Title: Zea mays H(+)-transporting two-sector ATPase (A0A1X7YHE3)

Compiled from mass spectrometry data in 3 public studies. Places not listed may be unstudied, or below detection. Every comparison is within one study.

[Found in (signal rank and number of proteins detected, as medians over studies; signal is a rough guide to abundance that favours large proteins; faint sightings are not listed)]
• leaf	no. 300 of 1700 (1 study)
• embryo	no. 980 of 1700 (1 study)

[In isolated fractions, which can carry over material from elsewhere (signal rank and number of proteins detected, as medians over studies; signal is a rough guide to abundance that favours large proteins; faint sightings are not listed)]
• leaf, depleted of abundant proteins	no. 600 of 2100 (1 study)